Nphp3 – Nephrocystin-3, Mus musculus

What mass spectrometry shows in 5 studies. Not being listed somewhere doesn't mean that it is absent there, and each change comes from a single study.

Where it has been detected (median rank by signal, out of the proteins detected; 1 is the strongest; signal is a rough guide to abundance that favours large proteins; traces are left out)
neural stem cells | rank 2800 of 4000 (1 study)
Th2 cells | rank 4600 of 7200 (1 study)
kidney | rank 6500 of 11000 (1 study)

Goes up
splenic CD23+ B cells from mice, purified and stimulated in vitro; TLR9 ligand added vs none, in wild-type B cells stimulated with anti-IgM and anti-CD40: 1.3-fold (n=4)
splenic CD23+ B cells from mice, purified and stimulated in vitro; TLR9 ligand added vs none, in Rock1 knockout B cells stimulated with anti-IgM and anti-CD40: 1.4-fold (n=4)
sorted male germ cells from mouse testis; early pachytene vs zygotene spermatocytes: 2.4-fold (n=3)

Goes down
sorted male germ cells from mouse testis; early diplotene vs late pachytene spermatocytes: 3.6-fold (n=3)